LRP1 – Low-density lipoprotein receptor-related protein 1, Gallus gallus

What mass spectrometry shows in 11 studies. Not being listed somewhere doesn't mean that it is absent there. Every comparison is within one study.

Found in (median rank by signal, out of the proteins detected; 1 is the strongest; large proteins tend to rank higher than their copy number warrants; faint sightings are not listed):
* bursa of Fabricius (Gallus gallus with Reticuloendotheliosis virus)  no. 230 of 5600 (1 study)
* embryonic fibroblasts  no. 180 of 2300 (1 study)
* DF-1 cells (Gallus gallus with Infectious bursal disease virus)  no. 610 of 2900 (1 study)
* DF-1 cells  no. 700 of 2800 (1 study)
* blood plasma  no. 420 of 660 (1 study)
* brain  no. 1400 of 6300 (1 study)
* liver  no. 1100 of 3300 (2 studies, 690 to 1400)
* chondrogenic micromass culture  no. 1900 of 5900 (1 study)
* midbrain  no. 2000 of 5800 (1 study)

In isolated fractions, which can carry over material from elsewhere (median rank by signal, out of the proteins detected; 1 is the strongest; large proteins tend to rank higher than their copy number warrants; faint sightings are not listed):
* pectoralis major muscle, sarcoplasmic reticulum  no. 410 of 1700 (1 study)

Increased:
* day 6 vs day 1 of chondrogenic culture — chondrogenic micromass cultures from chicken embryonic limb bud chondroprogenitor cells — 1.6-fold (n=3)

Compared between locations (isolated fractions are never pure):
* migrasomes (collagen) vs cell body — Gallus gallus embryo cells — 4.7-fold higher (n=3)
* migrasomes (trypsin) vs cell body — Gallus gallus embryo cells — 3.3-fold higher (n=2)